Homo sapiens SURF2, Surfeit locus protein 2

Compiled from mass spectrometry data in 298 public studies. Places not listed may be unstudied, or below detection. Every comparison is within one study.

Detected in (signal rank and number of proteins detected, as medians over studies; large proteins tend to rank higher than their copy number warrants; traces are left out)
* melanoma cells | no. 820 of 7400 (1 study)
* HEK293A cells | no. 1400 of 4400 (1 study)
* NCI-H660 cells | no. 2100 of 9500 (1 study)
* 1321N1 cells | no. 2300 of 11000 (1 study)
* SQ20B cells | no. 1300 of 3200 (1 study)
* EBC-1 cells | no. 2000 of 7100 (1 study)
* KM12 cells | no. 2100 of 6700 (1 study)
* PSN1 cells | no. 2600 of 8900 (1 study)
* colon cancer cells | no. 2200 of 6100 (1 study)
* AsPC-1 cells | no. 2400 of 6700 (1 study)
* DAOY cells | no. 2300 of 5900 (2 studies, 2200 to 2400)
* prostate cancer cells | no. 3000 of 9600 (1 study)
* Panc 10.05 cells | no. 2200 of 5500 (1 study)
* HaCaT cells | no. 2800 of 8400 (3 studies, 2400 to 2800)
* SW480 cells | no. 2700 of 7900 (5 studies, 2400 to 3600)
* SCC61 cells | no. 1800 of 3300 (1 study)
* H1299 cells | no. 2400 of 5900 (2 studies, 2200 to 2500)
* OV81.2 cells | no. 2600 of 7200 (1 study)
* BeWo b30 cells | no. 2000 of 4000 (1 study)
* HaCaT cells (Homo sapiens with Human alphaherpesvirus 1) | no. 2400 of 5800 (1 study)
* Huh7 cells | no. 2800 of 7900 (6 studies, 2300 to 4200)
* JSQ-3 cells | no. 1800 of 3300 (1 study)
* OVCAR-3 cells | no. 3000 of 8700 (2 studies, 2100 to 3800)
* Merkel cell carcinoma xenograft tumor (Homo sapiens with Mus musculus) | no. 3300 of 11000 (1 study)
* Jurkat cells | no. 2800 of 7600 (6 studies, 2500 to 4700)
* HPAC cells | no. 2600 of 6100 (1 study)
* naive pluripotent stem cells | no. 2200 of 4300 (1 study)
* HCT-15 cells | no. 2600 of 5900 (2 studies, 1800 to 3400)
* HEK293 Flp-In cells | no. 3100 of 8400 (1 study)
* Caco-2 cells | no. 2300 of 4500 (1 study)
* T47D cells | no. 2600 of 5600 (3 studies, 2000 to 3300)
* A1847 cells | no. 2300 of 4400 (1 study)
* BE(2)-C cells | no. 3000 of 7400 (1 study)
* Caco-2 cells (Homo sapiens with Severe acute respiratory syndrome coronavirus 2) | no. 2400 of 4500 (1 study)
* QBI-293 cells | no. 3000 of 7000 (1 study)
* VCaP cells | no. 2800 of 6300 (2 studies, 2200 to 3500)
* prostate tumor orthograft (Homo sapiens with Mus musculus) | no. 2000 of 3000 (1 study)
* DLD-1 cells | no. 3400 of 8900 (3 studies, 3300 to 4400)
* MFM223 and MDA-MB-231 cells | no. 3000 of 6900 (1 study)
* HL-60 cells | no. 2700 of 5600 (2 studies, 1700 to 3800)
* HEK293 cells | no. 3000 of 6800 (30 studies, middle half 2500 to 4100)
* RPMI-8226 cells | no. 2900 of 6200 (2 studies, 2800 to 3000)
* MOLT-4 cells | no. 2600 of 5000 (1 study)
* NT2-D1 cells | no. 2600 of 4800 (1 study)
* K029A cells | no. 3000 of 6300 (1 study)
* MCF7 cells | no. 3300 of 7500 (10 studies, middle half 2900 to 4100)
* AMO-1 cells | no. 2800 of 5300 (1 study)
* lymphoma cell lines | no. 3700 of 9100 (1 study)
* 22Rv1 cells | no. 3100 of 6200 (2 studies, 2200 to 4000)
* RKO cells | no. 3100 of 6300 (4 studies, 2000 to 4600)
* HEL cells | no. 2900 of 5500 (1 study)
* HCT116 cells | no. 3400 of 7100 (10 studies, middle half 2600 to 4100)
* cancer cell lines | no. 3400 of 6900 (2 studies, 2300 to 4400)
* K562 cells | no. 3500 of 7500 (9 studies, middle half 2900 to 4100)
* MDA-MB-468 cells | no. 4200 of 11000 (1 study)
* SK-MEL-2 cells | no. 3700 of 8000 (1 study)
* H441 cells | no. 3600 of 7700 (2 studies, 3200 to 4100)
* 293T cells (Homo sapiens with Severe acute respiratory syndrome coronavirus 2) | no. 3600 of 7600 (1 study)
* SNU-423 cells | no. 3400 of 6600 (1 study)
* AML cells | no. 3400 of 6600 (1 study)
* HT-29 cells | no. 3600 of 7500 (5 studies, 2300 to 3900)
* SCaBER cells | no. 3100 of 5400 (1 study)
* A375 cells | no. 3300 of 6200 (7 studies, 810 to 5100)
* germinal vesicle oocytes | no. 3300 of 6000 (1 study)
* MCF7 and T47D cells | no. 3700 of 7400 (1 study)
* HEK293T cells | no. 3600 of 7000 (20 studies, middle half 2900 to 4300)
* KM12C cells | no. 3500 of 6800 (1 study)
* MDA-MB-231 cells | no. 3200 of 5800 (8 studies, middle half 2700 to 4300)
* keratinocytes | no. 2800 of 4300 (1 study)
* Ishikawa cells | no. 3500 of 6800 (1 study)
* Hs 578T cells | no. 3200 of 5500 (1 study)
* SK-N-BE(2)-C cells | no. 3000 of 4700 (1 study)
* HK-2 cells (Homo sapiens with Severe acute respiratory syndrome coronavirus 2) | no. 2800 of 4300 (1 study)
* UM-UC-3 cells | no. 3100 of 5200 (1 study)
* U2OS cells | no. 3900 of 8000 (5 studies, 1900 to 5000)
* OVCAR-8 cells | no. 3500 of 6300 (2 studies, 2900 to 4100)
* fibroblasts (Homo sapiens with Human betaherpesvirus 5) | no. 3600 of 6900 (1 study)
* 293T cells | no. 3900 of 7600 (1 study)
* LS180 cells | no. 4600 of 11000 (1 study)
* THP-1 cells | no. 3700 of 7100 (1 study)
* BT-474 cells | no. 3500 of 6100 (3 studies, 2600 to 3900)
* HMy2.C1R cells | no. 4000 of 7700 (1 study)
* urothelial cells | no. 3900 of 7500 (1 study)
* LP-1 cells | no. 4100 of 8100 (1 study)
* differentiated neural progenitor cells | no. 3500 of 5900 (1 study)
* HAP1 cells | no. 3800 of 7100 (7 studies, 3100 to 5000)
* iPSC-derived neurons | no. 3900 of 7500 (4 studies, 2300 to 5500)
* SUM159PT cells | no. 3800 of 6800 (2 studies, 3400 to 4100)
* SW620 cells | no. 3700 of 6800 (3 studies, 3600 to 3800)
* SNU-C5 cells | no. 4100 of 8000 (1 study)
* glioma stem cells | no. 4200 of 8500 (2 studies, 1700 to 6700)
* induced pluripotent stem cells | no. 4000 of 7800 (11 studies, middle half 3300 to 4400)
* embryonic stem cells | no. 4300 of 9000 (3 studies, 3000 to 5800)
* MEG-01 cells | no. 3900 of 7300 (2 studies, 3600 to 4200)
* HEK293T cells (Homo sapiens with Severe acute respiratory syndrome coronavirus 2) | no. 3300 of 5200 (1 study)
* urothelial cells (Homo sapiens with BK polyomavirus) | no. 4000 of 7500 (1 study)
* SNU-C5 cells (Homo sapiens with Escherichia coli) | no. 4400 of 9100 (1 study)
* SK-MEL-147 cells | no. 4200 of 8000 (1 study)
* OECM-1 cells | no. 3800 of 6700 (1 study)
* NIH:OVCAR-3 cells | no. 3300 of 4900 (1 study)
* A549 cells | no. 4100 of 7700 (12 studies, middle half 3800 to 4600)
* LS1034 cells | no. 4200 of 7900 (1 study)
* PANC-1 cells | no. 4300 of 8200 (2 studies, 3500 to 5100)
* GAMG cells | no. 4100 of 7400 (1 study)
* GSC456 glioblastoma stem cells | no. 4000 of 7000 (1 study)
* RC-K8 cells | no. 4200 of 7800 (1 study)
* Flp-In 293 cells | no. 4200 of 7700 (1 study)
* LNCaP cells | no. 3900 of 6600 (3 studies, 2600 to 4300)
* HUVEC-CS cells | no. 3700 of 5900 (1 study)
* brain | no. 3800 of 6300 (1 study)
* hESC-derived organoids | no. 4100 of 7200 (1 study)
* BLM cells | no. 4200 of 7700 (1 study)
* pancreatic cancer cells | no. 3800 of 6300 (1 study)
* DU145 cells | no. 3800 of 6200 (2 studies, 3600 to 4000)
* Huh7 cells (Homo sapiens with Severe acute respiratory syndrome coronavirus 2) | no. 4200 of 7600 (1 study)
* gastric cancer cell lines | no. 4200 of 7500 (1 study)
* NCI-H1975 cells | no. 4300 of 7900 (1 study)
* BT-549 cells | no. 3800 of 6100 (2 studies, 2900 to 4700)
* trophectoderm-like cells | no. 4500 of 8600 (1 study)
* PNT1A cells | no. 3600 of 5300 (1 study)
* KM12SM cells | no. 4000 of 6700 (1 study)
* HCCLM3 cells | no. 3800 of 5800 (1 study)
* LM3 cells | no. 3600 of 5300 (1 study)
* MAST109 cells | no. 4600 of 8700 (1 study)
* OPM-2 cells | no. 4500 of 8100 (1 study)
* PC-3 cells | no. 4300 of 7600 (3 studies, 3600 to 4500)
* SK-MEL-28 cells | no. 5200 of 11000 (1 study)
* SW1990 cells | no. 4200 of 7000 (1 study)
* Mast97 cells | no. 4700 of 8700 (1 study)
* HFFF-TERT fibroblasts (Homo sapiens with human cytomegalovirus) | no. 4300 of 7300 (1 study)
* Hep3B2.1-7 cells | no. 4100 of 6600 (1 study)
* SH-SY5Y cells | no. 4700 of 8600 (8 studies, middle half 4200 to 5200)
* induced neurons | no. 4500 of 7600 (3 studies, 3000 to 5100)
* A431 cells | no. 4600 of 7900 (3 studies, 1800 to 5300)
* T-REx-293 cells | no. 4300 of 7100 (2 studies, 3600 to 5000)
* A2780 cells | no. 4500 of 7600 (2 studies, 3700 to 5300)
* SK-N-BE(2) cells | no. 4000 of 6000 (1 study)
* AC16 cells | no. 4200 of 6500 (2 studies, 3900 to 4500)
* KM12L4a cells | no. 3900 of 5600 (1 study)
* neural progenitor cells | no. 4500 of 7500 (2 studies, 4100 to 4900)
* MEL202 R625G-DEG cells | no. 4600 of 7900 (1 study)
* MIA PaCa-2 cells | no. 4300 of 6800 (3 studies, 3600 to 4500)
* A549-ACE2 cells (Homo sapiens with Severe acute respiratory syndrome-related coronavirus) | no. 3900 of 5700 (1 study)
* renal proximal tubular epithelial cells | no. 4500 of 7500 (1 study)
* luminal progenitor cells | no. 4000 of 5800 (1 study)
* Flp-In T-REx 293 cells | no. 4800 of 8300 (1 study)
* THP-1 macrophages | no. 4200 of 6300 (2 studies, 3700 to 4800)
* A549 cells (Homo sapiens with Influenza A virus) | no. 4900 of 8600 (3 studies, 3200 to 5800)
* fibroblasts | no. 4400 of 6800 (1 study)
* KCNR cells | no. 5000 of 8700 (1 study)
* KBM-7 cells | no. 4700 of 7500 (1 study)
* renal proximal tubular epithelial cells (Homo sapiens with BK polyomavirus) | no. 4700 of 7500 (1 study)
* Ramos cells | no. 4600 of 6800 (1 study)
* SU.86.86 cells | no. 5000 of 7900 (1 study)
* THP-1 macrophages (Homo sapiens with Vaccinia virus) | no. 4800 of 7200 (1 study)
* LM2 cells | no. 4900 of 7400 (1 study)
* mobilized peripheral blood CD34+ cells | no. 5200 of 8300 (1 study)
* neural stem cells | no. 5300 of 8400 (2 studies, 4600 to 5900)
* leukemic stem/progenitor cells | no. 5100 of 7800 (1 study)
* T-ALL cells | no. 5000 of 7500 (1 study)
* foreskin fibroblasts | no. 5500 of 9000 (1 study)
* KYSE-270 cells | no. 5300 of 8300 (1 study)
* A-498 cells | no. 5100 of 7400 (1 study)
* D283 Med cells | no. 5800 of 9600 (1 study)
* 1BR3-hTERT cells | no. 5100 of 7400 (1 study)
* HMC3 cells | no. 5400 of 8200 (1 study)
* HT-1080 cells | no. 5500 of 8500 (2 studies, 5400 to 5600)
* SW1463 cells | no. 5600 of 8600 (1 study)
* NCI-H2030 cells | no. 5500 of 7900 (1 study)
* iPSC-derived cardiomyocytes | no. 6500 of 11000 (1 study)
* ARPE-19 cells | no. 5700 of 8300 (1 study)
* embryoid bodies | no. 6500 of 9500 (1 study)

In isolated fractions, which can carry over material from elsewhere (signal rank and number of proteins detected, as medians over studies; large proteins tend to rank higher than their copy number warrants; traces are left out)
* HEK293F cells, cytoplasm | no. 1700 of 5700 (1 study)

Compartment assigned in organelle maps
* nucleus | NCI-H1568 cells, NCI-H1975 cells, NCI-H2009 cells, SGBS preadipocytes
* cytosol | U2OS cells, HEK293 cells

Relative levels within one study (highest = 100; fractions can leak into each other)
* SK-BR-3 cells 100, HCC1937 cells 89, LCC2 cells 74, HCC1954 cells 72, down to HCC70 cells 50
* Jurkat cells 100, TANOUE cells 81, COG-LL-402h cells 78, HPB-ALL cells 75, down to COG-LL-394h cells 20
* HuH-1 cells 100, HLF cells 84, HLE cells 82, Huh7 cells 75, down to HepG2 cells 8
* SK-MEL-2 cells 100, MCF7 cells 76, SK-MEL-147 cells 72, BLM cells 68, down to LPS141 cells 19
* AsPC-1 cells 100, Panc 10.05 cells 99, HPAC cells 82, SW1990 cells 28, down to PANC-1 cells 3
* HuH-1 cells 100, HLF cells 84, HLE cells 82, PH5CM-LTb1 cells 81, down to HepG2 cells 8
* K562 cells 100, MOLM-16 cells 51, NOMO-1 cells 39

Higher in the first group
* iPSC 201B7 vs parental dermal fibroblasts, in human induced pluripotent stem cells 201B7 vs human dermal fibroblasts HDF1388 in culture: 3.3-fold (n=3)
* TBXT-inhibiting DARPin D4 vs control DARPin E3_5, both with non-targeting sgRNA, in human UM-Chor1 chordoma cells expressing Cas9: 2.1-fold (n=3)
* TBXT-inhibiting DARPin D4 vs control DARPin E3_5, both with IGFBP3 knockout, in human UM-Chor1 chordoma cells expressing Cas9: 1.9-fold (n=3)
* etoposide-resistant WERI-ETOR vs parental WERI-RB1, in human WERI-RB1 retinoblastoma cells: quantified only in WERI-ETOR (n=5)

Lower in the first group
* 6 Gy irradiation (48 h) vs untreated, in PBRM1 knockout cells, in human 1BR3-hTERT immortalized fibroblasts: 1.8-fold (n=2)
* 22Rv1 prostate cancer cells vs benign RWPE-1 cells, both in MEM, in human 22Rv1 prostate cancer cells vs human RWPE-1 benign prostate epithelial cells: 2.2-fold (n=3)
* DZNep vs vehicle, SARS-CoV infected, in human A549-ACE2 cells: quantified only in SARS-CoV vehicle (n=4)
* EBV infection (28 days) vs uninfected, in primary B cells isolated from human peripheral blood and cultured: 1.9-fold (n=3)
* cortical organoids (IDMA medium) vs undifferentiated iPSCs, in 10-week cortical organoids differentiated from human induced pluripotent stem cells vs human induced pluripotent stem cells (UCLiOO017-A-1 line): quantified only in iPSC (n=3)
* 14 days of differentiation (PBS) vs undifferentiated, in human neural stem cells differentiated in culture for 14 days vs human neural stem cells in culture: 1.5-fold (n=3)
* embryoid body differentiation vs undifferentiated stem cells, in embryoid bodies differentiated from human H9 embryonic stem cells vs human H9 embryonic stem cells: 1.4-fold (n=3)
* embryoid body differentiation vs undifferentiated stem cells, in embryoid bodies differentiated from human HS980 embryonic stem cells vs human HS980 embryonic stem cells: 1.3-fold (n=3)
* gefitinib-resistant HCC827/GR vs parental HCC827, in human HCC827 lung adenocarcinoma cells: 1.8-fold (n=3)
* TGFB1 (10 ng/mL, 48 h) vs untreated, in human HCCLM3 hepatocellular carcinoma cells: 2.9-fold (n=3)
* 14 days on 2D polystyrene vs day 0, in CD34-positive hematopoietic stem cells from mobilized peripheral blood of healthy donors, expanded in vitro: 4.9-fold (n=4)
* 14 days on 3D PDMS scaffolds vs day 0, in CD34-positive hematopoietic stem cells from mobilized peripheral blood of healthy donors, expanded in vitro: quantified only in Day 0 (n=4)
* DMAG-17 (3 days) vs untreated, in proliferative early-passage human IMR90 lung fibroblasts: 1.7-fold (n=3)
* induced hepatocytes vs iPSCs, both control, in induced hepatocytes differentiated from human iPSCs in culture vs human induced pluripotent stem cells: quantified only in iPSC control (n=5)
* Ngn2-induced neurons (18 days) vs hiPSCs, in human hiPSC-derived Ngn2-induced neurons vs human hiPSCs: 3-fold (n=2)
* day 7 of neuronal induction vs undifferentiated iPSCs, in human iPSC-derived cells carrying doxycycline-inducible NGN2, cultured feeder-free: 1.5-fold (n=3)
* day 14 of neuronal induction vs undifferentiated iPSCs, in human iPSC-derived cells carrying doxycycline-inducible NGN2, cultured feeder-free: 1.6-fold (n=3)
* iPSC-derived endothelial cells (day 21) vs undifferentiated iPSCs, in human iPSC-derived endothelial cells vs human induced pluripotent stem cells: 2.3-fold (n=3)
* day 17 of differentiation vs day 0, in human induced pluripotent stem cells differentiated into keratinocytes in culture: 3.2-fold (n=5)
* day 7 of neuronal differentiation vs undifferentiated iPSCs, in human KOLF2.1J iPSCs differentiated into neurons in culture: 2-fold (n=5)
* day 14 of neuronal differentiation vs undifferentiated iPSCs, in human KOLF2.1J iPSCs differentiated into neurons in culture: 1.9-fold (n=5)
* day 21 of neuronal differentiation vs undifferentiated iPSCs, in human KOLF2.1J iPSCs differentiated into neurons in culture: 2.4-fold (n=5)
* day 28 of neuronal differentiation vs undifferentiated iPSCs, in human KOLF2.1J iPSCs differentiated into neurons in culture: 2.7-fold (n=5)
* day 9 of differentiation vs day 0 iPSCs, in human Ff-I01 iPSCs differentiated into hepatocyte-like cells in 2D culture: 1.6-fold (n=3)
* day 11 of differentiation vs day 0 iPSCs, in human Ff-I01 iPSCs differentiated into hepatocyte-like cells in 2D culture: 2.1-fold (n=3)
* day 13 of differentiation vs day 0 iPSCs, in human Ff-I01 iPSCs differentiated into hepatocyte-like cells in 2D culture: 2.4-fold (n=3)
* day 21 of differentiation vs day 0 iPSCs, in human Ff-I01 iPSCs differentiated into hepatocyte-like cells in 2D culture: 2.3-fold (n=3)
* LNCaP prostate cancer cells vs benign RWPE-1 cells, both in MEM, in human LNCaP prostate cancer cells vs human RWPE-1 benign prostate epithelial cells: 1.6-fold (n=3)
* 10 nM R1881 vs ethanol vehicle, in human LNCaP cells grown in charcoal-stripped serum medium: 1.6-fold (n=3)
* day 15 of differentiation vs day 0, wild type, in human LUHMES cells differentiated towards neurons in culture: 4-fold (n=3)
* palbociclib (7 days) vs DMSO, in serum-containing medium, in human MDA-MB-231 breast cancer cells: 1.8-fold (n=2)
* palbociclib (7 days) vs DMSO, serum-free medium for the last 24 h, in human MDA-MB-231 breast cancer cells: 1.7-fold (n=3)
* radioresistant vs parental (radiosensitive), in human MDA-MB-231 triple-negative breast cancer cells: 3.8-fold (n=3)
* E14 (1 µM, 18 h) vs DMSO, in human MM.1S multiple myeloma cells: 1.7-fold (n=4)
* RMC-7977 (168 h) vs DMSO, in human PANC-1 pancreatic cancer cells: 1.8-fold (n=3)
* PC3 prostate cancer cells vs benign RWPE-1 cells, both in MEM, in human PC3 prostate cancer cells vs human RWPE-1 benign prostate epithelial cells: 3-fold (n=3)
* JNJ-64619178 plus indisulam (96 h) vs DMSO, in human PSN1 pancreatic cancer cells: 1.6-fold (n=8)
* doxycycline-induced EWSR1-FLI1 knockdown vs untreated, in human RD-ES Ewing sarcoma cells with doxycycline-inducible EWSR1-FLI1 shRNA: 1.6-fold (n=3)
* day 8 vs day 0 of neuronal induction, 2D culture, in human ReNcell neural stem cells differentiated into neurons: 1.6-fold (n=2)
* day 18 vs day 0 of neuronal induction, 2D culture, in human ReNcell neural stem cells differentiated into neurons: 1.6-fold (n=2)
* doxycycline-induced EWSR1-FLI1 knockdown vs untreated, in human SK-ES-1 Ewing sarcoma cells with doxycycline-inducible EWSR1-FLI1 shRNA: 2.1-fold (n=3)
* hypoxia vs normoxia, both at pH 6.4, in human SW1222 colorectal cancer cells: 1.7-fold (n=3)
* acidic pH 6.4 vs pH 7.4, both in hypoxia, in human SW1222 colorectal cancer cells: 1.8-fold (n=3)

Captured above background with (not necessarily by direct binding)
* SpCas9-Flag pull-down vs negative control pull-down, in anti-FLAG pull-downs from human DU145 cells: 3.7-fold (n=3)
* AMP-Rlig1 pull-down vs bead control, menadione-treated cells, in pull-downs with recombinant AMP-Rlig1 from lysates of human HEK293 Rlig1-knockout cells vs pull-downs with beads alone from lysates of human HEK293 Rlig1-knockout cells: 12-fold (n=3)
* K57A-Rlig1 pull-down vs bead control, menadione-treated cells, in pull-downs with recombinant K57A-Rlig1 from lysates of human HEK293 Rlig1-knockout cells vs pull-downs with beads alone from lysates of human HEK293 Rlig1-knockout cells: 8.8-fold (n=3)

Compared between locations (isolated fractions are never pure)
* nucleus vs cytosol, resting cells, in Homo sapiens CD4+ T cells: 2.3-fold lower (n=3)
* membrane/organelle fraction vs cytosol, resting cells, in Homo sapiens CD4+ T cells: 1.5-fold lower (n=3)
* foreskin fibroblasts vs H9 embryonic stem cells, in Homo sapiens: 1.6-fold lower (n=3)
* HCT116 vs HCT15 cells, both with BSA vehicle, in Homo sapiens: 1.5-fold lower (n=6)
* HepG2 cells vs PH5CH hepatocytes, in Homo sapiens: 4.9-fold lower (n=3)
* HLE cells vs PH5CH hepatocytes, in Homo sapiens: 1.9-fold higher (n=3)
* HT-29 cells vs iPSCs, in Homo sapiens: 1.5-fold higher (n=3)

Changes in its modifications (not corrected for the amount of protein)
* S234 phosphorylation (Q15527): LB-100 (4 µM, 12 h) vs untreated, in human SW-480 colorectal adenocarcinoma cells: 1.8-fold higher (n=4)
* T190 phosphorylation (Q15527): activation for 6 h vs unstimulated, in human Jurkat T cells: 1.9-fold lower (n=3)
* T190 phosphorylation (Q15527): USP7 inhibitor (2 h) vs untreated, in human retinal pigment epithelial cells: 1.5-fold lower (n=3)
* T190 phosphorylation (Q15527): USP7 inhibitor (4 h) vs untreated, in human retinal pigment epithelial cells: 1.7-fold lower (n=2)
* T190 phosphorylation (Q15527): okadaic acid vs untreated, in human retinal pigment epithelial cells: 1.6-fold lower (n=3)
* T195 phosphorylation (Q15527): activation for 6 h vs unstimulated, in human Jurkat T cells: 2.1-fold lower (n=3)
* T195 phosphorylation (Q15527): DYRK1B-SFB overexpression (doxycycline, 36 h) vs DYRK1B control line, in human RPE1 epithelial cells: 2.4-fold higher (n=2)
* T195 phosphorylation (Q15527): 2 µM rosiglitazone vs solvent control, in differentiated human SGBS adipocytes at day 12: 5.3-fold lower (n=4)
* T195 phosphorylation (Q15527): differentiated adipocytes (solvent) vs preadipocytes, in differentiated human SGBS adipocytes at day 12 vs human SGBS preadipocytes: 6.5-fold higher (n=4)